Title: POLR2B (DNA-directed RNA polymerase subunit beta) in Canis lupus

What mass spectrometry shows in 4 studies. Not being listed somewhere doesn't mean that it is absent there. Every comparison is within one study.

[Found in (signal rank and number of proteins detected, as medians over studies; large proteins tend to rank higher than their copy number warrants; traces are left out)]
* endothelial colony-forming cells — #1400 of 7200 (1 study)
* SI-6 cells (Canis lupus familiaris with Influenza A virus) — #840 of 1300 (1 study)
* mammary tumor — #1300 of 2000 (1 study)

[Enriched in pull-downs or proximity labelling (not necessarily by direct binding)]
* streptavidin pull-downs of APEX2 proximity-labelled proteins from MDCK-II cells | Pals1-APEX2-EGFP with H2O2 (0 min) vs no-peroxide control | quantified only in Pals1 0 min (n=3)